Canis lupus GCLC Glutamate-cysteine ligase catalytic subunit

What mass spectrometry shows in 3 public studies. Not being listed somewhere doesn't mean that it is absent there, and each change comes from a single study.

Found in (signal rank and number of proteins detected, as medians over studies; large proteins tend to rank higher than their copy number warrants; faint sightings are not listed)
- endothelial colony-forming cells — rank 1700 of 7200 (1 study)
- mammary tumor — rank 1100 of 2000 (1 study)

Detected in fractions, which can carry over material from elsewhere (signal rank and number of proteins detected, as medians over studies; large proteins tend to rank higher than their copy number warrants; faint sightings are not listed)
- distal colon, mucus — rank 280 of 3600 (1 study)
- ileum, mucus — rank 450 of 3100 (1 study)
- proximal colon, mucus — rank 510 of 3200 (1 study)
- jejunum, mucus — rank 650 of 3500 (1 study)
- cecum, mucus — rank 640 of 2700 (1 study)
- duodenum, mucus — rank 810 of 3300 (1 study)